== sip2, LD08056p in Drosophila melanogaster [Q7KTL5] ==

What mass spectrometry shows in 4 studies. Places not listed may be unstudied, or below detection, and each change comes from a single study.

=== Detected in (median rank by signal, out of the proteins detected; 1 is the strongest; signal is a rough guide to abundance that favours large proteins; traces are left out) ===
testis [#260 of 5700 (1 study)]
S2R+ cells [#1300 of 4200 (1 study)]

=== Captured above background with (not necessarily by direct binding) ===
TurboID-Cmb vs control lacking Cmb — streptavidin pull-downs of the detergent-insoluble fraction from Drosophila S2 cells — 17x (n=3)
dSTING-MiniTurbo pull-down vs EGFP control — streptavidin pull-downs of biotinylated proteins from Drosophila S2 cells — 4.1x (n=6)
Cmb:GFP with GFP nanobody-TurboID vs flies without Cmb:GFP — streptavidin pull-downs from testes lysates of Drosophila expressing GFP nanobody-TurboID — 5.1x (n=3)